TGM7 (Protein-glutamine gamma-glutamyltransferase Z) in Homo sapiens [Q96PF1]

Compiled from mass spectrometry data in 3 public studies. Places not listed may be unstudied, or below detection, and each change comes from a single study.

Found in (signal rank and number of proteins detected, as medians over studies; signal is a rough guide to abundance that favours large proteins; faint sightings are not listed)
pheochromocytoma cells — rank 1700 of 3600 (1 study)

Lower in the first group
gefitinib (48 h) vs untreated, both with BCL6 siRNA, in human A431 epidermoid carcinoma cells: 2.8x (n=3)
reconditioning with whole blood vs decellularized, in tissue-engineered human veins: 1.9x (n=15)